SPEN Spen family transcriptional repressor in Chlorocebus sabaeus

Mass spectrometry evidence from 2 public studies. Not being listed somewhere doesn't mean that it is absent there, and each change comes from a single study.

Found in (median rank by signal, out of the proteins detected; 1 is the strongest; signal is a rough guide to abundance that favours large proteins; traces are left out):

* COS-7 cells	#3500 of 7900 (1 study)
* Vero E6 cells	#3600 of 6100 (1 study)
* Vero E6 cells (Chlorocebus sabaeus with Severe acute respiratory syndrome coronavirus 2)	#3700 of 6100 (1 study)